snrpb, Small nuclear ribonucleoprotein-associated protein, Xenopus tropicalis

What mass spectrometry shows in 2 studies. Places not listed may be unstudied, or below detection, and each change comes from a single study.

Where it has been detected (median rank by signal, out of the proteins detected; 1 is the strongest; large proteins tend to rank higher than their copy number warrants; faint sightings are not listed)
embryo [rank 700 of 1900 (1 study)]
toe tip with claw [rank 1000 of 2100 (1 study)]
toe tip [rank 1100 of 2300 (1 study)]

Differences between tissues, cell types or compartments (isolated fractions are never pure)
clawless outer toe tips vs back skin — Xenopus tropicalis — 8.9x higher (n=3)
clawed inner toe tips vs back skin — Xenopus tropicalis — 13x higher (n=3)